LOC100800990, Diphosphomevalonate decarboxylase in Glycine max

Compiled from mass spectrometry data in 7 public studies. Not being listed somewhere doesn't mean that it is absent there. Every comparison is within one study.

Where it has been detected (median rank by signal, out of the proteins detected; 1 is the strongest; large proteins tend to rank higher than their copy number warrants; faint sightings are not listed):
  root: rank 980 of 5500 (1 study)
  alternative protein food: rank 950 of 4300 (1 study)
  radicle: rank 850 of 3100 (1 study)
  miso (microbial community with Glycine max): rank 620 of 1200 (1 study)
  seed: rank 1100 of 3500 (1 study)
  tofu: rank 700 of 1300 (1 study)
  leaf: rank 1400 of 4500 (2 studies, 1200 to 1600)